Title: At5g03905 (Iron-sulfur assembly protein IscA-like 2, mitochondrial), Arabidopsis thaliana [Q8LCY2]

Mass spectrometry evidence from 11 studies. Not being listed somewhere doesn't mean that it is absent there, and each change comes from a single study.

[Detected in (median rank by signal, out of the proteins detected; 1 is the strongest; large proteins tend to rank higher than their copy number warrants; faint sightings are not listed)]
mature pollen; no. 2000 of 3700 (1 study)
seedling; no. 3000 of 5500 (4 studies, 2700 to 4500)
whole plant; no. 4200 of 8500 (2 studies, 4100 to 4300)
seed; no. 5200 of 7800 (1 study)

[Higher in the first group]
ciaf1-1 mutant vs wild type Col-0 — leaves of mature rosette of Arabidopsis thaliana — 1.4× (n=2)
var1-1 mutant vs wild type, under cold stress at 12 °C — whole Arabidopsis thaliana plants — 1.9× (n=3)
carbon starvation vs control with carbon — Arabidopsis thaliana Col-0 plants — 1.8× (n=4)
nitrogen starvation vs control with nitrogen — Arabidopsis thaliana Col-0 plants — 1.5× (n=4)

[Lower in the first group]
carbon starvation vs control with carbon, in atg5 knockout — Arabidopsis thaliana plants — quantified only in atg5 control (n=4)

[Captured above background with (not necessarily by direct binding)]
MTF BirA mitochondrial pull-down vs wild-type control pull-down — streptavidin pull-downs of mitochondria from Arabidopsis thaliana root cell cultures — 2.7× (n=3)
mRACE pull-down of MTF-labelled mitochondria vs wild-type negative control, root cultures — mRACE affinity purifications from Arabidopsis thaliana root cultures — 2.7× (n=3)